## oprB, Porin B in Pseudomonas aeruginosa [Q51485]

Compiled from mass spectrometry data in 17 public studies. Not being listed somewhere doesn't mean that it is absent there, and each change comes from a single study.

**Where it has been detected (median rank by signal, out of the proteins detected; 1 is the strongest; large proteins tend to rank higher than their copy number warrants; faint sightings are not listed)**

  cultured cells | rank 480 of 2800 (13 studies, middle half 350 to 910)
  intracellular in epithelial cells (Pseudomonas aeruginosa with Homo sapiens) | rank 1000 of 4200 (1 study)
  cultured cells (Pseudomonas aeruginosa with Pseudomonas phage phiKZ) | rank 1600 of 3300 (1 study)
  cultured cells (Pseudomonas aeruginosa with Pseudomonas phage WCHPA-P1) | rank 2000 of 3400 (1 study)

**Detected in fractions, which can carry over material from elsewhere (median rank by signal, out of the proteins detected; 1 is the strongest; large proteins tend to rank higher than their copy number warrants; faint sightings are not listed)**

  cultured cells, outer membrane | rank 24 of 490 (1 study)
  cultured cells, membranes | rank 30 of 430 (1 study)
  cultured cells, extracellular vesicles | rank 100 of 1200 (1 study)
  cultured cells, culture medium | rank 110 of 440 (1 study)

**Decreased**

  Pseudomonas aeruginosa cultured in LB medium to early stationary phase | oxaborole-resistant mutant 10 vs wild type | 1.5× (n=4)
  Pseudomonas aeruginosa cultured in LB medium to early stationary phase | oxaborole-resistant mutant 11 vs wild type | 1.5× (n=4)

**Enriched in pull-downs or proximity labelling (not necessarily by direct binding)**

  probe-labelled, biotin-enriched proteins from Pseudomonas aeruginosa PAO1 cells | heme probe IW39 vs DMSO, cells grown in minimal medium | 6.2× (n=4)